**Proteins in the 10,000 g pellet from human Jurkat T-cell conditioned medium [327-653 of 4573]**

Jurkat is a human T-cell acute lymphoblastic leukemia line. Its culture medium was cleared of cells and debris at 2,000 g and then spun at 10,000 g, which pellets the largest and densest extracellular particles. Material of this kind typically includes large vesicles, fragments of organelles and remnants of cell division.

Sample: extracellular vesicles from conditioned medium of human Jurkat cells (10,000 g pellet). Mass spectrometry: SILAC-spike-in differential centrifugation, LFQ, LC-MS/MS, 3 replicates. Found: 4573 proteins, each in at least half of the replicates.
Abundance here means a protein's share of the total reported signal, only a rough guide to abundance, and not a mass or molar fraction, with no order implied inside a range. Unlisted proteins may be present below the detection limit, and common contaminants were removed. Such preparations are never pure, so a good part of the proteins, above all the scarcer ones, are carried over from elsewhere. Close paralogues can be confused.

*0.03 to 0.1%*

| Gene | Name | Usual location |
| --- | --- | --- |
| ABRACL | Costars family protein ABRACL |  |
| ACO1 | Cytoplasmic aconitate hydratase | cytoplasm and cytosol |
| ACTR1A | Alpha-centractin | cytoplasm and cytoskeleton |
| ADAM10 | Disintegrin and metalloproteinase domain-containing protein 10 | cell membrane and Golgi |
| ADSL | Adenylosuccinate lyase |  |
| AHCYL1 | S-adenosylhomocysteine hydrolase-like protein 1 | endoplasmic reticulum and cytoplasm |
| AKR1B1 | Aldo-keto reductase family 1 member B1 | cytoplasm |
| ALDH9A1 | 4-trimethylaminobutyraldehyde dehydrogenase | cytoplasm and cytosol |
| ANLN | Anillin | nucleus and cytoplasm |
| ANXA5 | Annexin A5 |  |
| ANXA7 | Annexin A7 |  |
| AP2A1 | AP-2 complex subunit alpha-1 | cell membrane and membrane |
| AP2B1 | AP-2 complex subunit beta | cell membrane and membrane |
| APEH | Acylamino-acid-releasing enzyme | cytoplasm |
| ARHGEF2 | Rho guanine nucleotide exchange factor 2 | cytoplasm and cytoskeleton |
| ARPC1B | Actin-related protein 2/3 complex subunit 1B | cytoplasm and cytoskeleton |
| ARPC2 | Actin-related protein 2/3 complex subunit 2 | cytoplasm and cytoskeleton |
| ARPC3 | Actin-related protein 2/3 complex subunit 3 | cytoplasm and cytoskeleton |
| ARPC4 | Actin-related protein 2/3 complex subunit 4 | cytoplasm and cytoskeleton |
| ARPC5 | Actin-related protein 2/3 complex subunit 5 | cytoplasm and cytoskeleton |
| B2M | Beta-2-microglobulin | secreted and cell surface |
| BAG2 | BAG family molecular chaperone regulator 2 |  |
| BCR | Breakpoint cluster region protein | postsynaptic density and cell projection |
| BOLA2 | BolA-like protein 2 | cytoplasm and nucleus |
| BUB3 | Mitotic checkpoint protein BUB3 | nucleus and chromosome |
| BZW1 | eIF5-mimic protein 2 |  |
| CAND1 | Cullin-associated NEDD8-dissociated protein 1 | cytoplasm and nucleus |
| CANX | Calnexin | endoplasmic reticulum and mitochondrion |
| CAPG | Macrophage-capping protein | nucleus and cytoplasm |
| CAPZA1 | F-actin-capping protein subunit alpha-1 | cytoplasm and cytoskeleton |
| CAPZA2 | F-actin-capping protein subunit alpha-2 |  |
| CD3D | T-cell surface glycoprotein CD3 delta chain | cell membrane |
| CD3E | T-cell surface glycoprotein CD3 epsilon chain | cell membrane |
| CD59 | CD59 glycoprotein | cell membrane and secreted |
| CDC37 | Hsp90 co-chaperone Cdc37 | cytoplasm |
| CDC42 | Cell division control protein 42 homolog | cell membrane and cytoplasm |
| CENPE | Centromere-associated protein E | chromosome and centromere |
| CHMP1B | Charged multivesicular body protein 1b | cytoplasm and cytosol |
| CHMP2A | Charged multivesicular body protein 2a | late endosome membrane and nucleus |
| CKAP5 | Cytoskeleton-associated protein 5 | cytoplasm and cytoskeleton |
| CLIC4 | Chloride intracellular channel protein 4 | cytoplasm and cytoskeleton |
| CNDP2 | Cytosolic non-specific dipeptidase | cytoplasm |
| COPA | Coatomer subunit alpha | cytoplasm and Golgi |
| COPB2 | Coatomer subunit beta' | cytoplasm and cytosol |
| COTL1 | Coactosin-like protein | cytoplasm and cytoskeleton |
| CSDE1 | Cold shock domain-containing protein E1 | cytoplasm and stress granule |
| CSK | Tyrosine-protein kinase CSK | cytoplasm and cell membrane |
| CSNK2B | Casein kinase II subunit beta | nucleus |
| CTPS1 | CTP synthase 1 | cytoplasm and cytosol |
| DBNL | Drebrin-like protein | cytoplasm and cytoskeleton |
| DDB1 | DNA damage-binding protein 1 | cytoplasm and nucleus |
| DEF6 | Differentially expressed in FDCP 6 homolog | cytoplasm and cell membrane |
| DHX15 | ATP-dependent RNA helicase DHX15 | nucleus and nucleolus |
| DIP2B | Disco-interacting protein 2 homolog B | cell projection and dendrite |
| DLG1 | Disks large homolog 1 | cell membrane and basolateral cell membrane |
| DOCK10 | Dedicator of cytokinesis protein 10 | nucleus and cytoplasm |
| DPP3 | Dipeptidyl peptidase 3 | cytoplasm and cytosol |
| ECH1 | Delta(3,5)-Delta(2,4)-dienoyl-CoA isomerase, mitochondrial | mitochondrion and peroxisome |
| EHD1 | EH domain-containing protein 1 | recycling endosome membrane and early endosome membrane |
| EIF3B | Eukaryotic translation initiation factor 3 subunit B | cytoplasm and stress granule |
| EIF3E | Eukaryotic translation initiation factor 3 subunit E | cytoplasm and nucleus |
| EIF3F | Eukaryotic translation initiation factor 3 subunit F | cytoplasm |
| EIF3L | Eukaryotic translation initiation factor 3 subunit L | cytoplasm |
| EIF4G1 | Eukaryotic translation initiation factor 4 gamma 1 | cytoplasm and nucleus |
| EIF4H | Eukaryotic translation initiation factor 4H | cytoplasm and perinuclear region |
| EIF5B | Eukaryotic translation initiation factor 5B | cytoplasm |
| EIF6 | Eukaryotic translation initiation factor 6 | cytoplasm and nucleus |
| EPB41 | Protein 4.1 | cytoplasm and cytoskeleton |
| ERBIN | Erbin | cell junction and hemidesmosome |
| ESD | S-formylglutathione hydrolase | cytoplasm and cytoplasmic vesicle |
| FARSA | Phenylalanine--tRNA ligase alpha subunit | cytoplasm |
| FKBP1A | Peptidyl-prolyl cis-trans isomerase FKBP1A | cytoplasm and cytosol |
| FLII | Protein flightless-1 homolog | nucleus and cytoplasm |
| FLOT2 | Flotillin-2 | cell membrane and membrane |
| FNBP1 | Formin-binding protein 1 | cytoplasm and cytoskeleton |
| FRMPD3 | FERM and PDZ domain-containing protein 3 |  |
| FYB1 | FYN-binding protein 1 | cytoplasm and nucleus |
| FYN | Tyrosine-protein kinase Fyn | cytoplasm and nucleus |
| GANAB | Neutral alpha-glucosidase AB | endoplasmic reticulum and Golgi |
| GFPT1 | Glutamine--fructose-6-phosphate aminotransferase [isomerizing] 1 |  |
| GMPS | GMP synthase [glutamine-hydrolyzing] | cytoplasm and cytosol |
| GNA13 | Guanine nucleotide-binding protein subunit alpha-13 | cell membrane and melanosome |
| GNB2 | Guanine nucleotide-binding protein G(I)/G(S)/G(T) subunit beta-2 | cytoplasm and perinuclear region |
| GNG5 | Guanine nucleotide-binding protein G(I)/G(S)/G(O) subunit gamma-5 | cell membrane |
| GNPDA1 | Glucosamine-6-phosphate deaminase 1 | cytoplasm |
| GRB2 | Growth factor receptor-bound protein 2 | nucleus and cytoplasm |
| GSPT1 | Eukaryotic peptide chain release factor GTP-binding subunit ERF3A |  |
| GSR | Glutathione reductase, mitochondrial | mitochondrion and cytoplasm |
| GSTM3 | Glutathione S-transferase Mu 3 | cytoplasm |
| HCLS1 | Hematopoietic lineage cell-specific protein | membrane and cytoplasm |
| HNRNPA3 | Heterogeneous nuclear ribonucleoprotein A3 | nucleus |
| HNRNPD | Heterogeneous nuclear ribonucleoprotein D0 | nucleus and cytoplasm |
| HNRNPF | Heterogeneous nuclear ribonucleoprotein F | nucleus and nucleoplasm |
| HNRNPR | Heterogeneous nuclear ribonucleoprotein R | nucleus and microsome |
| HRAS | GTPase HRas | cell membrane and Golgi |
| HUWE1 | E3 ubiquitin-protein ligase HUWE1 | cytoplasm and nucleus |
| ICAM3 | Intercellular adhesion molecule 3 | membrane |
| IDH1 | Isocitrate dehydrogenase [NADP] cytoplasmic | cytoplasm and cytosol |
| IDH2 | Isocitrate dehydrogenase [NADP], mitochondrial | mitochondrion |
| IFI16 | Gamma-interferon-inducible protein 16 | nucleus and cytoplasm |
| IGF2R | Cation-independent mannose-6-phosphate receptor | Golgi and endosome membrane |
| IPO5 | Importin-5 | cytoplasm and nucleus |
| ITGB1 | Integrin beta-1 | cell membrane and cell projection |
| JAK1 | Tyrosine-protein kinase JAK1 | endomembrane system |
| KARS1 | Lysine--tRNA ligase | cytoplasm and cytosol |
| KHDRBS1 | KH domain-containing, RNA-binding, signal transduction-associated protein 1 | nucleus and cytoplasm |
| KHSRP | Far upstream element-binding protein 2 | nucleus and cytoplasm |
| KIF20A | Kinesin-like protein KIF20A | Golgi and cytoplasm |
| KPNA2 | Importin subunit alpha-1 | cytoplasm and nucleus |
| LAP3 | Cytosol aminopeptidase | cytoplasm |
| LGALS1 | Galectin-1 | secreted and extracellular space |
| LIN7C | Protein lin-7 homolog C | cell membrane and basolateral cell membrane |
| MACF1 | Microtubule-actin cross-linking factor 1, isoforms 1/2/3/4/5 | cytoplasm and cytoskeleton |
| MAP4K4 | Mitogen-activated protein kinase kinase kinase kinase 4 | cytoplasm |
| MARCKSL1 | MARCKS-related protein | cytoplasm and cytoskeleton |
| MATR3 | Matrin-3 | nucleus |
| MCM4 | DNA replication licensing factor MCM4 | nucleus and chromosome |
| MPP1 | 55 kDa erythrocyte membrane protein | cell membrane and cell projection |
| MYO1D | Unconventional myosin-Id | cytoplasm and perikaryon |
| MYO9B | Unconventional myosin-IXb | cytoplasm and cell cortex |
| NAP1L1 | Nucleosome assembly protein 1-like 1 | nucleus and melanosome |
| NAP1L4 | Nucleosome assembly protein 1-like 4 | nucleus and cytoplasm |
| NARS1 | Asparagine--tRNA ligase, cytoplasmic | cytoplasm |
| NASP | Nuclear autoantigenic sperm protein | cytoplasm and nucleus |
| NDUFS3 | NADH dehydrogenase [ubiquinone] iron-sulfur protein 3, mitochondrial | mitochondrion |
| NONO | Non-POU domain-containing octamer-binding protein | nucleus and nucleolus |
| NSF | Vesicle-fusing ATPase | cytoplasm |
| NUDT5 | ADP-sugar pyrophosphatase | nucleus |
| NUMA1 | Nuclear mitotic apparatus protein 1 | nucleus and nucleoplasm |
| NUP93 | Nuclear pore complex protein Nup93 | nucleus and nuclear pore complex |
| PACSIN2 | Protein kinase C and casein kinase substrate in neurons protein 2 | cytoplasm and cytoskeleton |
| PAFAH1B1 | Platelet-activating factor acetylhydrolase IB subunit beta | cytoplasm and cytoskeleton |
| PAFAH1B3 | Platelet-activating factor acetylhydrolase IB subunit alpha1 | cytoplasm |
| PCBP2 | Poly(rC)-binding protein 2 | nucleus and cytoplasm |
| PDIA4 | Protein disulfide-isomerase A4 | endoplasmic reticulum and melanosome |
| PDLIM1 | PDZ and LIM domain protein 1 | cytoplasm and cytoskeleton |
| PECAM1 | Platelet endothelial cell adhesion molecule | cell membrane and membrane raft |
| PFAS | Phosphoribosylformylglycinamidine synthase | cytoplasm |
| PLK1 | Serine/threonine-protein kinase PLK1 | nucleus and chromosome |
| PNP | Purine nucleoside phosphorylase | cytoplasm |
| PPID | Peptidyl-prolyl cis-trans isomerase D | cytoplasm and nucleus |
| PPP1CB | Serine/threonine-protein phosphatase PP1-beta catalytic subunit | cytoplasm and nucleus |
| PRDX6 | Peroxiredoxin-6 | cytoplasm and lysosome |
| PREP | Prolyl endopeptidase | cytoplasm |
| PRKAR1A | cAMP-dependent protein kinase type I-alpha regulatory subunit | cell membrane |
| PRPF19 | Pre-mRNA-processing factor 19 | nucleus and nucleoplasm |
| PRPF8 | Pre-mRNA-processing-splicing factor 8 | nucleus |
| PSAT1 | Phosphoserine aminotransferase |  |
| PSMA1 | Proteasome subunit alpha type-1 | cytoplasm and nucleus |
| PSMA3 | Proteasome subunit alpha type-3 | cytoplasm and nucleus |
| PSMA4 | Proteasome subunit alpha type-4 | cytoplasm and nucleus |
| PSMA7 | Proteasome subunit alpha type-7 | cytoplasm and nucleus |
| PSMB1 | Proteasome subunit beta type-1 | cytoplasm and nucleus |
| PSMC2 | 26S proteasome regulatory subunit 7 | cytoplasm |
| PSMC5 | 26S proteasome regulatory subunit 8 | cytoplasm and nucleus |
| PSMD1 | 26S proteasome non-ATPase regulatory subunit 1 |  |
| PSMD12 | 26S proteasome non-ATPase regulatory subunit 12 |  |
| PSMD13 | 26S proteasome non-ATPase regulatory subunit 13 |  |
| PSMD2 | 26S proteasome non-ATPase regulatory subunit 2 |  |
| PSMD6 | 26S proteasome non-ATPase regulatory subunit 6 |  |
| PSMD7 | 26S proteasome non-ATPase regulatory subunit 7 |  |
| PSME1 | Proteasome activator complex subunit 1 |  |
| PTGES3 | Prostaglandin E synthase 3 | cytoplasm |
| PTK7 | Inactive tyrosine-protein kinase 7 | membrane and cell junction |
| QARS1 | Glutamine--tRNA ligase | cytoplasm and cytosol |
| RAB10 | Ras-related protein Rab-10 | cytoplasmic vesicle membrane and Golgi |
| RAB1A | Ras-related protein Rab-1A | Golgi and endoplasmic reticulum |
| RAB35 | Ras-related protein Rab-35 | cell membrane and membrane |
| RAB5C | Ras-related protein Rab-5C | cell membrane and early endosome membrane |
| RAN | GTP-binding nuclear protein Ran | nucleus and cytoplasm |
| RARS1 | Arginine--tRNA ligase, cytoplasmic | cytoplasm and cytosol |
| RASA2 | Ras GTPase-activating protein 2 | cytoplasm and perinuclear region |
| RBBP4 | Histone-binding protein RBBP4 | nucleus and chromosome |
| RDX | Radixin | cell membrane and cytoplasm |
| RNF213 | E3 ubiquitin-protein ligase RNF213 | cytoplasm and cytosol |
| RNH1 | Ribonuclease inhibitor | cytoplasm and nucleus |
| RPL10A | Large ribosomal subunit protein uL1 | cytoplasm |
| RPL11 | Large ribosomal subunit protein uL5 | nucleus and nucleolus |
| RPL12 | Large ribosomal subunit protein uL11 | cytoplasm |
| RPL14 | Large ribosomal subunit protein eL14 | cytoplasm |
| RPL18 | Large ribosomal subunit protein eL18 | cytoplasm and cytosol |
| RPL18A | Large ribosomal subunit protein eL20 | cytoplasm |
| RPL19 | Large ribosomal subunit protein eL19 | cytoplasm |
| RPL22 | Large ribosomal subunit protein eL22 | cytoplasm |
| RPL23 | Large ribosomal subunit protein uL14 | cytoplasm |
| RPL32 | Large ribosomal subunit protein eL32 | cytoplasm |
| RPL35A | Large ribosomal subunit protein eL33 | cytoplasm |
| RPL5 | Large ribosomal subunit protein uL18 | cytoplasm and nucleus |
| RPLP2 | Large ribosomal subunit protein P2 |  |
| RPN1 | Dolichyl-diphosphooligosaccharide--protein glycosyltransferase subunit 1 | endoplasmic reticulum and melanosome |
| RPS11 | Small ribosomal subunit protein uS17 | cytoplasm and nucleus |
| RPS15A | Small ribosomal subunit protein uS8 | cytoplasm and nucleus |
| RPS16 | Small ribosomal subunit protein uS9 | cytoplasm and nucleus |
| RPS17 | Small ribosomal subunit protein eS17 | cytoplasm and nucleus |
| RPS20 | Small ribosomal subunit protein uS10 | cytoplasm |
| RPS21 | Small ribosomal subunit protein eS21 | cytoplasm and cytosol |
| RPS27L | Ribosomal protein eS27-like |  |
| RPS28 | Small ribosomal subunit protein eS28 | cytoplasm and cytosol |
| RPS5 | Small ribosomal subunit protein uS7 | cytoplasm and nucleus |
| RPS6 | Small ribosomal subunit protein eS6 | cytoplasm and nucleus |
| RPS7 | Small ribosomal subunit protein eS7 | cytoplasm and cytoskeleton |
| RRM1 | Ribonucleoside-diphosphate reductase large subunit | cytoplasm |
| RUVBL1 | RuvB-like 1 | nucleus and nucleoplasm |
| SARS1 | Serine--tRNA ligase, cytoplasmic | cytoplasm and nucleus |
| SDCBP | Syntenin-1 | cell junction and focal adhesion |
| SEC31A | Protein transport protein Sec31A | cytoplasm and cytoplasmic vesicle |
| SEPTIN1 | Septin-1 | cytoplasm and cytoskeleton |
| SERBP1 | SERPINE1 mRNA-binding protein 1 | cytoplasm and nucleus |
| SIRT6 | NAD-dependent protein deacylase sirtuin-6 | nucleus and chromosome |
| SIT1 | Signaling threshold-regulating transmembrane adapter 1 | cell membrane |
| SLC12A7 | Solute carrier family 12 member 7 | cell membrane |
| SLC1A4 | Neutral amino acid transporter A | membrane and melanosome |
| SLC25A3 | Solute carrier family 25 member 3 | mitochondrion |
| SLC29A1 | Equilibrative nucleoside transporter 1 | basolateral cell membrane and apical cell membrane |
| SLC7A1 | High affinity cationic amino acid transporter 1 | cell membrane |
| SLC7A5 | Large neutral amino acids transporter small subunit 1 | apical cell membrane and cell membrane |
| SMC2 | Structural maintenance of chromosomes protein 2 | nucleus and cytoplasm |
| SMC4 | Structural maintenance of chromosomes protein 4 | nucleus and cytoplasm |
| SNAP23 | Synaptosomal-associated protein 23 | cell membrane and synapse |
| SNRNP200 | U5 small nuclear ribonucleoprotein 200 kDa helicase | nucleus |
| SNRPD3 | Small nuclear ribonucleoprotein Sm D3 | cytoplasm and cytosol |
| SNRPF | Small nuclear ribonucleoprotein F | cytoplasm and cytosol |
| SRM | Spermidine synthase |  |
| SRP68 | Signal recognition particle subunit SRP68 | cytoplasm and nucleus |
| SSB | Lupus La protein | nucleus |
| ST13 | Hsc70-interacting protein | cytoplasm |
| STMN1 | Stathmin | cytoplasm and cytoskeleton |
| STXBP3 | Syntaxin-binding protein 3 | cytoplasm and cytosol |
| SUPT16H | FACT complex subunit SPT16 | nucleus and chromosome |
| SYNCRIP | Heterogeneous nuclear ribonucleoprotein Q | cytoplasm and microsome |
| TALDO1 | Transaldolase | nucleus and cytoplasm |
| TAOK3 | Serine/threonine-protein kinase TAO3 | cytoplasm and cell membrane |
| TBC1D10A | TBC1 domain family member 10A | cell projection and microvillus |
| TBCA | Tubulin-specific chaperone A | cytoplasm and cytoskeleton |
| THEMIS | Protein THEMIS | cytoplasm and nucleus |
| THY1 | Thy-1 membrane glycoprotein | cell membrane |
| TNPO1 | Transportin-1 | cytoplasm and nucleus |
| TPP2 | Tripeptidyl-peptidase 2 | cytoplasm and nucleus |
| UBASH3A | Ubiquitin-associated and SH3 domain-containing protein A | cytoplasm and nucleus |
| USP14 | Ubiquitin carboxyl-terminal hydrolase 14 | cytoplasm and cell membrane |
| USP5 | Ubiquitin carboxyl-terminal hydrolase 5 | cytoplasm and stress granule |
| USP7 | Ubiquitin carboxyl-terminal hydrolase 7 | nucleus and cytoplasm |
| UTRN | Utrophin | postsynaptic cell membrane and cytoplasm |
| VAMP5 | Vesicle-associated membrane protein 5 | cell membrane and endomembrane system |
| VARS1 | Valine--tRNA ligase |  |
| VAV1 | Proto-oncogene vav |  |
| VCP | Transitional endoplasmic reticulum ATPase | cytoplasm and cytosol |
| VDAC1 | Non-selective voltage-gated ion channel VDAC1 | mitochondrion and cell membrane |
| VPS13C | Intermembrane lipid transfer protein VPS13C | mitochondrion and lipid droplet |
| VPS35 | Vacuolar protein sorting-associated protein 35 | cytoplasm and membrane |
| WARS1 | Tryptophan--tRNA ligase, cytoplasmic | cytoplasm |
| XPNPEP1 | Xaa-Pro aminopeptidase 1 | cytoplasm and cytosol |
| XRCC6 | X-ray repair cross-complementing protein 6 | nucleus and chromosome |
| YWHAG | 14-3-3 protein gamma | cytoplasm and cytosol |
| YWHAH | 14-3-3 protein eta |  |
| ZAP70 | Tyrosine-protein kinase ZAP-70 | cytoplasm and cell membrane |

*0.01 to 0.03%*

| Gene | Protein name | Usual location |
| --- | --- | --- |
| ABCE1 | ATP-binding cassette sub-family E member 1 | cytoplasm and mitochondrion |
| AKT1 | RAC-alpha serine/threonine-protein kinase | cytoplasm and nucleus |
| ARHGAP45 | Rho GTPase-activating protein 45 | cytoplasm and cell projection |
| ATP1A3 | Sodium/potassium-transporting ATPase subunit alpha-3 | cell membrane |
| ATP6V1B2 | V-type proton ATPase subunit B, brain isoform | apical cell membrane and melanosome |
| AURKB | Aurora kinase B | nucleus and chromosome |
| CAB39 | Calcium-binding protein 39 | cytoplasm |
| CD38 | ADP-ribosyl cyclase/cyclic ADP-ribose hydrolase 1 | cell surface and membrane |
| CD53 | Leukocyte surface antigen CD53 | cell membrane and cell junction |
| COPB1 | Coatomer subunit beta | cytoplasm and Golgi |
| CPSF3 | Cleavage and polyadenylation specificity factor subunit 3 | nucleus |
| DCTN2 | Dynactin subunit 2 | cytoplasm and cytoskeleton |
| DDX39B | Spliceosome RNA helicase DDX39B | nucleus and cytoplasm |
| DNAJA2 | DnaJ homolog subfamily A member 2 | membrane |
| DNAJC7 | DnaJ homolog subfamily C member 7 | cytoplasm and nucleus |
| DSG2 | Desmoglein-2 | cell membrane and cell junction |
| DYNC1I2 | Cytoplasmic dynein 1 intermediate chain 2 | cytoplasm and cytoskeleton |
| EEF1B2 | Elongation factor 1-beta |  |
| EIF2S3/EIF2S3B | Eukaryotic translation initiation factor 2 subunit 3 | cytoplasm and cytosol |
| EIF3D | Eukaryotic translation initiation factor 3 subunit D | cytoplasm |
| EIF4A3 | Eukaryotic initiation factor 4A-III | nucleus and cytoplasm |
| EIF4G2 | Eukaryotic translation initiation factor 4 gamma 2 |  |
| EIF5A/EIF5AL1 | Eukaryotic translation initiation factor 5A-1 | cytoplasm and nucleus |
| FH | Fumarate hydratase, mitochondrial | mitochondrion and cytoplasm |
| GDI1 | Rab GDP dissociation inhibitor alpha | cytoplasm and Golgi |
| GIT1 | ARF GTPase-activating protein GIT1 | cytoplasm and synapse |
| GLO1 | Lactoylglutathione lyase |  |
| GSTO1 | Glutathione S-transferase omega-1 | cytoplasm and cytosol |
| HYOU1 | Hypoxia up-regulated protein 1 | endoplasmic reticulum |
| LRPPRC | Leucine-rich PPR motif-containing protein, mitochondrial | mitochondrion and nucleus |
| MAPRE1 | Microtubule-associated protein RP/EB family member 1 | cytoplasm and cytoskeleton |
| MARS1 | Methionine--tRNA ligase, cytoplasmic | cytoplasm and cytosol |
| MOV10 | Helicase MOV-10 | cytoplasm and p-body |
| NAA15 | N-alpha-acetyltransferase 15, NatA auxiliary subunit | cytoplasm and nucleus |
| NCOA1 | Nuclear receptor coactivator 1 | nucleus |
| PALS2 | Protein PALS2 | membrane |
| PFKL | ATP-dependent 6-phosphofructokinase, liver type | cytoplasm |
| PLXNA1 | Plexin-A1 | cell membrane |
| PPP1R12C | Protein phosphatase 1 regulatory subunit 12C | cytoplasm and cytoskeleton |
| PRKCA | Protein kinase C alpha type | cytoplasm and cell membrane |
| PRMT5 | Protein arginine N-methyltransferase 5 | cytoplasm and nucleus |
| PSMC3 | 26S proteasome regulatory subunit 6A | cytoplasm and nucleus |
| PSMC6 | 26S proteasome regulatory subunit 10B | cytoplasm and nucleus |
| PSMD11 | 26S proteasome non-ATPase regulatory subunit 11 | nucleus and cytoplasm |
| PSME2 | Proteasome activator complex subunit 2 |  |
| RAD23A | UV excision repair protein RAD23 homolog A | nucleus |
| RALA | Ras-related protein Ral-A | cell membrane and cleavage furrow |
| RCC2 | Protein RCC2 | nucleus and nucleolus |
| RNF40 | E3 ubiquitin-protein ligase BRE1B | nucleus |
| RPIA | Ribose-5-phosphate isomerase |  |
| RPL10 | Large ribosomal subunit protein uL16 | cytoplasm |
| RPL28 | Large ribosomal subunit protein eL28 | cytoplasm |
| RPL31 | Large ribosomal subunit protein eL31 | cytoplasm |
| RPLP1 | Large ribosomal subunit protein P1 |  |
| RPS26/RPS26P11 | Small ribosomal subunit protein eS26 | cytoplasm and cytosol |
| RTCB | RNA-splicing ligase RtcB homolog | nucleus and cytoplasm |
| SHMT2 | Serine hydroxymethyltransferase, mitochondrial | mitochondrion and cytoplasm |
| SKAP1 | Src kinase-associated phosphoprotein 1 | cytoplasm and nucleus |
| SLC25A6 | ADP/ATP translocase 3 | mitochondrion and membrane |
| SRSF7 | Serine/arginine-rich splicing factor 7 | nucleus and cytoplasm |
| STX4 | Syntaxin-4 | cell membrane and cell projection |
| SUGT1 | Protein SGT1 homolog | cytoplasm and nucleus |
| TMOD3 | Tropomodulin-3 | cytoplasm and cytoskeleton |
| TOP2A | DNA topoisomerase 2-alpha | cytoplasm and nucleus |
| TRBV12-3/TRBV12-4 | T cell receptor beta variable 12-3 | cell membrane |
| TTN | Titin | cytoplasm and nucleus |
| TUFM | Elongation factor Tu, mitochondrial | mitochondrion |
| VDAC3 | Non-selective voltage-gated ion channel VDAC3 | mitochondrion and membrane |
| VPS4A | Vacuolar protein sorting-associated protein 4A | late endosome membrane and midbody |
| VTA1 | Vacuolar protein sorting-associated protein VTA1 homolog | cytoplasm and endosome membrane |
| XPO1 | Exportin-1 | cytoplasm and nucleus |